== Proteins of the LDL-density fraction of postprandial mouse serum [1-199 of 398] ==

Serum from high-fat-diet-fed male C57BL/6 mice, gavaged with cream after a fast, was separated by sequential density ultracentrifugation. The fraction floating between the VLDL and HDL cuts was collected as low-density lipoprotein (LDL). Mice carry most of their cholesterol in HDL rather than LDL, unlike humans. This profile was part of a check on lipoprotein identity in a study of how FAHFA lipids are carried in blood.

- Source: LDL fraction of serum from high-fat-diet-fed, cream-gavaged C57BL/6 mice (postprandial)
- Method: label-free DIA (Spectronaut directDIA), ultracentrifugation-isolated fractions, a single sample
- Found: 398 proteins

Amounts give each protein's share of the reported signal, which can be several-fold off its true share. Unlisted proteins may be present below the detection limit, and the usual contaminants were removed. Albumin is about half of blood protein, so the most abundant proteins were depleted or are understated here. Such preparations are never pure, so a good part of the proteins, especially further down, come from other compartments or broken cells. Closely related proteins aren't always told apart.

1. Apoa1, Apolipoprotein A-I [Q00623]	550000 ppm, usual location: secreted
2. Apoe, Apolipoprotein E [P08226]	280000 ppm, usual location: secreted and extracellular space
3. Apob, Apolipoprotein B-100 [E9Q414]	67000 ppm, usual location: cytoplasm and secreted
4. Apoc1, Apolipoprotein C-I [P34928]	37000 ppm, usual location: secreted
5. Apoc4, Apolipoprotein C-IV [Q61268]	24000 ppm, usual location: secreted
6. Saa4, Serum amyloid A-4 protein [P31532]	6700 ppm, usual location: secreted
7. Apoc3, Apolipoprotein C-III [P33622]	4200 ppm, usual location: secreted
8. Apom, Apolipoprotein M [Q9Z1R3]	4100 ppm, usual location: secreted
9. Pf4, Platelet factor 4 [Q9Z126]	3700 ppm, usual location: secreted
10. Apoc2, Apolipoprotein C-II [Q05020]	3000 ppm, usual location: secreted
11. C3, Complement C3 [P01027]	2300 ppm, usual location: secreted and cell surface
12. Fga, Fibrinogen alpha chain [E9PV24]	1600 ppm, usual location: secreted
13. Ppbp, Chemokine subfamily B Cys-X-Cys [Q9EQI5]	1300 ppm
14. H2-Q10, H-2 class I histocompatibility antigen, Q10 alpha chain [P01898]	890 ppm, usual location: membrane
15. Mup10, Major urinary protein 10 [A2BIN1]	850 ppm
16. Apod, Apolipoprotein D [P51910]	810 ppm, usual location: secreted
17. Pcyox1, Prenylcysteine oxidase 1 [Q9CQF9]	760 ppm, usual location: lysosome
18. Pltp, Phospholipid transfer protein [P55065]	700 ppm, usual location: secreted and nucleus
19. Clu, Clusterin [Q06890]	700 ppm, usual location: secreted and nucleus
20. H2-Q8, H-2 class I histocompatibility antigen, Q8 alpha chain [P14430]	690 ppm, usual location: membrane
21. Apoa2, Apolipoprotein A-II [P09813]	520 ppm, usual location: secreted
22. C4b, Complement C4-B [P01029]	470 ppm, usual location: secreted and cell surface
23. Cst6, Cystatin E/M [Q9D1B1]	460 ppm
24. F2, Prothrombin [P19221]	320 ppm
25. Itih4, Inter alpha-trypsin inhibitor, heavy chain 4 [A6X935]	240 ppm, usual location: secreted
26. Ighm, Immunoglobulin heavy constant mu [P01872]	230 ppm, usual location: secreted and cell membrane
27. Apoa4, Apolipoprotein A-IV [P06728]	210 ppm, usual location: secreted
28. Saa1, Serum amyloid A-1 protein [P05366]	210 ppm, usual location: secreted
29. Thbs1, Thrombospondin-1 [P35441]	200 ppm, usual location: secreted and cell surface
30. Fabp4, Fatty acid-binding protein, adipocyte [P04117]	200 ppm, usual location: cytoplasm and nucleus
31. Apof, Apolipoprotein F [Q91V80]	200 ppm, usual location: secreted
32. Mug1, Murinoglobulin-1 [P28665]	190 ppm, usual location: secreted
33. Pon1, Serum paraoxonase/arylesterase 1 [P52430]	160 ppm, usual location: secreted and extracellular space
34. Bpifa2, BPI fold-containing family A member 2 [P07743]	150 ppm, usual location: secreted
35. Fabp1, Fatty acid-binding protein, liver [P12710]	150 ppm, usual location: cytoplasm
36. Slpi, Antileukoproteinase [P97430]	140 ppm, usual location: secreted
37. Cald1, Caldesmon 1 [E9QA16]	140 ppm
38. Pm20d1, N-fatty-acyl-amino acid synthase/hydrolase PM20D1 [Q8C165]	130 ppm, usual location: secreted
39. Apoh, Beta-2-glycoprotein 1 [Q01339]	120 ppm, usual location: secreted
40. Mup3, Major urinary protein 3 [P04939]	110 ppm, usual location: secreted
41. Saa2, Serum amyloid A-2 protein [P05367]	100 ppm, usual location: secreted
42. Mup8, Major urinary protein 8 [E9PVW0]	100 ppm
43. Cst3, Cystatin-C [P21460]	100 ppm, usual location: secreted
44. Lcat, Phosphatidylcholine-sterol acyltransferase [P16301]	98 ppm, usual location: secreted
45. Icam1, Intercellular adhesion molecule 1 [P13597]	94 ppm, usual location: membrane
46. Spp2, Secreted phosphoprotein 24 [Q8K1I3]	93 ppm, usual location: secreted
47. Lyz2, Lysozyme C-2 [P08905]	91 ppm, usual location: secreted
48. Apon, Apolipoprotein N [G3X9D6]	90 ppm
49. Antxr2, Anthrax toxin receptor 2 [Q6DFX2]	83 ppm, usual location: membrane
50. Cxcl5, C-X-C motif chemokine 5 [P50228]	81 ppm, usual location: secreted
51. Gpld1, Phosphatidylinositol-glycan-specific phospholipase D [O70362]	76 ppm, usual location: secreted
52. Mup7, Major urinary protein 7 [E9QA79]	75 ppm
53. Snca, Alpha-synuclein [O55042]	72 ppm, usual location: cytoplasm and membrane
54. Cpn2, Carboxypeptidase N subunit 2 [Q9DBB9]	69 ppm, usual location: secreted
55. Tfpi, Tissue factor pathway inhibitor [O54819]	67 ppm, usual location: secreted
56. Rbp4, Retinol-binding protein 4 [Q00724]	66 ppm, usual location: secreted
57. Vnn1, Pantetheinase [Q9Z0K8]	66 ppm, usual location: cell membrane
58. Fabp3, Fatty acid-binding protein, heart [P11404]	60 ppm, usual location: cytoplasm
59. Mup20, Major urinary protein 20 [Q5FW60]	60 ppm, usual location: secreted
60. H2-L, H-2 class I histocompatibility antigen, L-D alpha chain [P01897]	48 ppm, usual location: membrane
61. Lipo3, Lipase [Q3UT41]	48 ppm
62. Crip1, Cysteine-rich protein 1 [P63254]	47 ppm
63. Ubb/Ubc/Rps27a/…, Polyubiquitin-B [P0CG49]	46 ppm, usual location: cytoplasm and nucleus
64. Rab11b, Ras-related protein Rab-11B [P46638]	46 ppm, usual location: recycling endosome membrane and cytoplasmic vesicle
65. Pzp, Pregnancy zone protein [Q61838]	45 ppm, usual location: secreted
66. Rab1b, Ras-related protein Rab-1B [Q9D1G1]	41 ppm, usual location: cytoplasm and membrane
67. Cdh1, Cadherin-1 [P09803]	40 ppm, usual location: cell junction and adherens junction
68. Ywhag, 14-3-3 protein gamma [P61982]	40 ppm, usual location: cytoplasm and cytosol
69. Camp, Cathelicidin antimicrobial peptide [P51437]	40 ppm, usual location: secreted and vesicle
70. Vcam1, Vascular cell adhesion protein 1 [P29533]	40 ppm, usual location: cell membrane and secreted
71. Psap, Prosaposin [Q61207]	38 ppm, usual location: secreted and lysosome
72. Abracl, Costars family protein ABRACL [Q4KML4]	38 ppm
73. Txn, Thioredoxin [P10639]	36 ppm, usual location: nucleus and cytoplasm
74. Arf5, ADP-ribosylation factor 5 [P84084]	32 ppm, usual location: Golgi and cytoplasm
75. Prap1, Proline-rich acidic protein 1 [Q80XD8]	29 ppm, usual location: secreted and endoplasmic reticulum
76. Napsa, Napsin-A [O09043]	29 ppm, usual location: secreted
77. Pon3, Serum paraoxonase/lactonase 3 [Q62087]	28 ppm, usual location: secreted and extracellular space
78. Pfn1, Profilin-1 [P62962]	27 ppm, usual location: cytoplasm and cytoskeleton
79. Ppic, Peptidyl-prolyl cis-trans isomerase C [P30412]	27 ppm, usual location: cytoplasm
80. Rab5a, Ras-related protein Rab-5A [Q9CQD1]	26 ppm, usual location: cell membrane and early endosome membrane
81. Rap1b, Ras-related protein Rap-1b [Q99JI6]	26 ppm, usual location: cell membrane and cytoplasm
82. Rac3/Rac1/Rac2, Ras-related C3 botulinum toxin substrate 3 [P60764]	25 ppm, usual location: cytoplasm and endomembrane system
83. Arf3/Arf1/Arf2, ADP-ribosylation factor 3 [P61205]	25 ppm, usual location: Golgi and cytoplasm
84. Ppia, Peptidyl-prolyl cis-trans isomerase A [P17742]	24 ppm, usual location: cytoplasm and secreted
85. Sncg, Gamma-synuclein [Q9Z0F7]	23 ppm, usual location: cytoplasm and perinuclear region
86. Mup21, Major urinary protein 21 [Q80YX8]	22 ppm
87. Cfl2, Cofilin-2 [P45591]	22 ppm, usual location: nucleus and cytoplasm
88. Ambp, Protein AMBP [Q07456]	21 ppm, usual location: secreted and endoplasmic reticulum
89. Cfl1, Cofilin-1 [P18760]	21 ppm, usual location: nucleus and cytoplasm
90. Cavin1, Caveolae-associated protein 1 [O54724]	20 ppm, usual location: membrane and caveola
91. Dbi, Acyl-CoA-binding protein [P31786]	19 ppm, usual location: endoplasmic reticulum and Golgi
92. Rbp2, Retinol-binding protein 2 [Q08652]	19 ppm, usual location: cytoplasm
93. Gpx3, Glutathione peroxidase 3 [P46412]	19 ppm, usual location: secreted
94. Igfbp5, Insulin-like growth factor-binding protein 5 [Q07079]	19 ppm, usual location: secreted and cytoplasm
95. Carhsp1, Calcium-regulated heat stable protein 1 [Q9CR86]	19 ppm, usual location: cytoplasm and p-body
96. Igfbp3, Insulin-like growth factor-binding protein 3 [P47878]	18 ppm, usual location: secreted
97. Apoa5, Apolipoprotein A-V [Q8C7G5]	18 ppm, usual location: secreted and early endosome
98. Cgref1, Cell growth regulator with EF hand domain protein 1 [Q8R1U2]	18 ppm, usual location: secreted
99. Sar1b, Small COPII coat GTPase SAR1B [Q9CQC9]	17 ppm, usual location: endoplasmic reticulum and Golgi
100. Marcks, Myristoylated alanine-rich C-kinase substrate [P26645]	17 ppm, usual location: cell membrane and cytoplasm
101. Madcam1, Mucosal addressin cell adhesion molecule 1 [Q61826]	17 ppm, usual location: membrane
102. Antxr1, Anthrax toxin receptor 1 [Q9CZ52]	16 ppm, usual location: cell membrane and cell projection
103. Itgb1, Integrin beta-1 [P09055]	16 ppm, usual location: cell membrane and cell projection
104. Rab6a, Ras-related protein Rab-6A [P35279]	16 ppm, usual location: Golgi and cytoplasmic vesicle
105. C4a, Complement C4-A [A0AAQ4VMX2]	16 ppm, usual location: secreted and synapse
106. Cd248, Endosialin [Q91V98]	16 ppm, usual location: membrane
107. Plin1, Perilipin-1 [Q8CGN5]	15 ppm, usual location: endoplasmic reticulum and lipid droplet
108. Acta1, Actin, alpha skeletal muscle [P68134]	15 ppm, usual location: cytoplasm and cytoskeleton
109. Ctla2a, Protein CTLA-2-alpha [P12399]	15 ppm, usual location: secreted
110. C4bpa, C4b-binding protein [P08607]	15 ppm, usual location: secreted
111. Cstb, Cystatin-B [Q62426]	15 ppm, usual location: cytoplasm
112. Ogn, Mimecan [Q62000]	14 ppm, usual location: secreted and extracellular space
113. Angptl3, Angiopoietin-related protein 3 [Q9R182]	14 ppm, usual location: secreted and cell projection
114. Igfals, Insulin-like growth factor-binding protein complex acid labile subunit [P70389]	14 ppm, usual location: secreted and extracellular space
115. Adgre5, Adhesion G protein-coupled receptor E5 [Q9Z0M6]	14 ppm, usual location: cell membrane and secreted
116. Lgals1, Galectin-1 [P16045]	14 ppm, usual location: secreted and extracellular space
117. Vtn, Vitronectin [P29788]	14 ppm, usual location: secreted and extracellular space
118. Bpnt2, Golgi-resident adenosine 3',5'-bisphosphate 3'-phosphatase [Q80V26]	13 ppm, usual location: Golgi
119. Nucb1, Nucleobindin-1 [Q02819]	13 ppm, usual location: Golgi and cytoplasm
120. Cd300lg, CMRF35-like molecule 9 [Q1ERP8]	13 ppm, usual location: apical cell membrane and basolateral cell membrane
121. Rab2a, Ras-related protein Rab-2A [P53994]	12 ppm, usual location: endoplasmic reticulum and melanosome
122. Cd5l, CD5 antigen-like [Q9QWK4]	12 ppm, usual location: secreted and cytoplasm
123. Cfhr2, Complement factor H-related 2 [A0A668KLU9]	11 ppm
124. P4hb, Protein disulfide-isomerase [P09103]	11 ppm, usual location: endoplasmic reticulum and melanosome
125. H2bc7/H2bc14/H2bc3/…, Histone H2B type 1-F/J/L [P10853]	11 ppm, usual location: nucleus and chromosome
126. Rab7a, Ras-related protein Rab-7a [P51150]	11 ppm, usual location: cytoplasmic vesicle and phagosome membrane
127. Blvrb, Flavin reductase (NADPH) [Q923D2]	11 ppm, usual location: cytoplasm
128. Fabp2, Fatty acid-binding protein, intestinal [P55050]	10 ppm, usual location: cytoplasm
129. Sell, L-selectin [P18337]	10 ppm, usual location: cell membrane
130. Podxl, Podocalyxin [Q9R0M4]	10 ppm, usual location: apical cell membrane and cell projection
131. Pcp4, Calmodulin regulator protein PCP4 [P63054]	10 ppm
132. Cotl1, Coactosin-like protein [Q9CQI6]	9.9 ppm, usual location: cytoplasm and cytoskeleton
133. Arhgdia, Rho GDP-dissociation inhibitor 1 [Q99PT1]	9.8 ppm, usual location: cytoplasm
134. Ighv1-82, Immunoglobulin heavy variable 1-82 [A0A0B4J1J7]	9.8 ppm
135. Reg1, Lithostathine-1 [P43137]	9.7 ppm, usual location: secreted
136. Rab14, Ras-related protein Rab-14 [Q91V41]	9.4 ppm, usual location: recycling endosome and early endosome membrane
137. Chga, Chromogranin-A [P26339]	9.3 ppm, usual location: cytoplasmic vesicle and secretory vesicle
138. Dsp, Desmoplakin [E9Q557]	9.2 ppm, usual location: cell junction and desmosome
139. Isg15, Ubiquitin-like protein ISG15 [Q64339]	9 ppm, usual location: cytoplasm and secreted
140. Dmkn, Dermokine [Q6P253]	9 ppm, usual location: secreted
141. Tpm2, Tropomyosin beta chain [P58774]	8.9 ppm, usual location: cytoplasm and cytoskeleton
142. Dnase1, Deoxyribonuclease-1 [P49183]	8.8 ppm, usual location: secreted and zymogen granule
143. Arsg, Arylsulfatase G [Q3TYD4]	8.7 ppm, usual location: lysosome
144. Pcyox1l, Prenylcysteine oxidase 1-like [Q8C7K6]	8.6 ppm, usual location: secreted
145. Cdc42, Cell division control protein 42 homolog [P60766]	8.6 ppm, usual location: cell membrane and midbody
146. Clec14a, C-type lectin domain family 14 member A [Q8VCP9]	8.3 ppm, usual location: membrane
147. Rnase4, Ribonuclease 4 [Q9JJH1]	8.3 ppm, usual location: secreted
148. Postn, Periostin [Q62009]	8.2 ppm, usual location: Golgi and secreted
149. Itga2, Integrin alpha-2 [Q62469]	8.1 ppm, usual location: membrane
150. Pvalb, Parvalbumin alpha [P32848]	8 ppm
151. Pla2g7, Platelet-activating factor acetylhydrolase [Q60963]	7.9 ppm, usual location: secreted and extracellular space
152. Cyb5a, Cytochrome b5 [P56395]	7.9 ppm, usual location: endoplasmic reticulum and microsome membrane
153. Rps21, Small ribosomal subunit protein eS21 [Q9CQR2]	7.8 ppm, usual location: cytoplasm and cytosol
154. Mttp, Microsomal triglyceride transfer protein large subunit [O08601]	7.7 ppm, usual location: endoplasmic reticulum and Golgi
155. H2-Q4, Histocompatibility 2, Q region locus 4 [Q8HWB2]	7.7 ppm
156. Arf4, ADP-ribosylation factor 4 [P61750]	7.6 ppm, usual location: Golgi and membrane
157. Creb3l3, Cyclic AMP-responsive element-binding protein 3-like protein 3 [Q91XE9]	7.5 ppm, usual location: endoplasmic reticulum and nucleus
158. Actb/Actg1, Actin, cytoplasmic 1 [P60710]	7.4 ppm, usual location: cytoplasm and cytoskeleton
159. Itgb3, Integrin beta-3 [O54890]	7.3 ppm, usual location: cell membrane and cell projection
160. Ighv11-1, Immunoglobulin heavy variable 11-1 [A0A075B5R6]	7.3 ppm
161. Pdgfb, Platelet-derived growth factor subunit B [P31240]	7.2 ppm, usual location: secreted
162. Itga2b, Integrin alpha-IIb [Q9QUM0]	7 ppm, usual location: membrane
163. Fabp5, Fatty acid-binding protein 5 [Q05816]	6.9 ppm, usual location: cytoplasm and nucleus
164. Mylk, Myosin light chain kinase, smooth muscle [Q6PDN3]	6.9 ppm, usual location: cytoplasm and cell projection
165. Ces2c, Acylcarnitine hydrolase [Q91WG0]	6.8 ppm, usual location: microsome and endoplasmic reticulum
166. Lbp, Lipopolysaccharide-binding protein [Q61805]	6.8 ppm, usual location: secreted and cytoplasmic granule membrane
167. Icam2, Intercellular adhesion molecule 2 [P35330]	6.7 ppm, usual location: membrane and cell projection
168. Rab35, Ras-related protein Rab-35 [Q6PHN9]	6.7 ppm, usual location: cell membrane and membrane
169. Bpifb3, BPI fold-containing family B member 3 [Q80ZU7]	6.7 ppm, usual location: secreted
170. Eif5a, Eukaryotic translation initiation factor 5A-1 [P63242]	6.6 ppm, usual location: cytoplasm and nucleus
171. Guca2b, Guanylate cyclase activator 2B [O09051]	6.5 ppm, usual location: secreted
172. Spink1, Serine protease inhibitor Kazal-type 1 [P09036]	6.5 ppm, usual location: secreted
173. Rab5c, Ras-related protein Rab-5C [P35278]	6.4 ppm, usual location: cell membrane and early endosome membrane
174. Cd36, Platelet glycoprotein 4 [Q08857]	6.4 ppm, usual location: cell membrane and apical cell membrane
175. Ighv1-34, Immunoglobulin heavy variable 1-34 [A0A075B5V2]	6.3 ppm
176. Hbb-b2, Hemoglobin subunit beta-2 [P02089]	6.3 ppm
177. Col18a1, Collagen alpha-1(XVIII) chain [P39061]	6.3 ppm, usual location: secreted and extracellular space
178. Serpina1e, Alpha-1-antitrypsin 1-5 [Q00898]	6.3 ppm, usual location: secreted
179. Sh3bgrl3, SH3 domain-binding glutamic acid-rich-like protein 3 [Q91VW3]	6.1 ppm, usual location: cytoplasm and cytosol
180. Ces2e, Pyrethroid hydrolase Ces2e [Q8BK48]	6 ppm, usual location: microsome
181. Lipg, Endothelial lipase [Q9WVG5]	5.9 ppm, usual location: secreted
182. Qsox1, Sulfhydryl oxidase 1 [Q8BND5]	5.8 ppm, usual location: Golgi and secreted
183. Jup, Junction plakoglobin [Q02257]	5.7 ppm, usual location: cell junction and adherens junction
184. Nbl1, Neuroblastoma suppressor of tumorigenicity 1 [Q61477]	5.7 ppm, usual location: secreted
185. Tfrc, Transferrin receptor protein 1 [Q62351]	5.7 ppm, usual location: cell membrane and melanosome
186. Clec10a, C-type lectin domain family 10 member A [P49300]	5.7 ppm, usual location: membrane
187. Rarres2, Retinoic acid receptor responder protein 2 [Q9DD06]	5.6 ppm, usual location: secreted
188. Ran, GTP-binding nuclear protein Ran [P62827]	5.5 ppm, usual location: nucleus and cytoplasm
189. Lect2, Leukocyte cell-derived chemotaxin-2 [O88803]	5.5 ppm, usual location: secreted
190. Rab18, Ras-related protein Rab-18 [P35293]	5.5 ppm, usual location: endoplasmic reticulum and Golgi
191. Fkbp1a, Peptidyl-prolyl cis-trans isomerase FKBP1A [P26883]	5.5 ppm, usual location: cytoplasm and cytosol
192. Arl8b, ADP-ribosylation factor-like protein 8B [Q9CQW2]	5.4 ppm, usual location: late endosome membrane and lysosome
193. Rab10, Ras-related protein Rab-10 [P61027]	5.3 ppm, usual location: cytoplasmic vesicle membrane and Golgi
194. Arhgdib, Rho GDP-dissociation inhibitor 2 [Q61599]	5.2 ppm, usual location: cytoplasm and cytosol
195. Col1a1, Collagen alpha-1(I) chain [P11087]	5.2 ppm, usual location: secreted and extracellular space
196. Cideb, Lipid transferase CIDEB [O70303]	5.2 ppm, usual location: lipid droplet and endoplasmic reticulum
197. Pecam1, Platelet endothelial cell adhesion molecule [Q08481]	5.1 ppm, usual location: cell membrane and membrane raft
198. Tbca, Tubulin-specific chaperone A [P48428]	5.1 ppm, usual location: cytoplasm and cytoskeleton
199. Itgb2, Integrin beta-2 [P11835]	5.1 ppm, usual location: cell membrane and membrane raft

Apolipoprotein A-I outranks apoB in this fraction, with apoE second. In mice, large apoE-rich HDL particles float in the LDL density range, so this cut holds HDL-like particles as well as true apoB-containing LDL.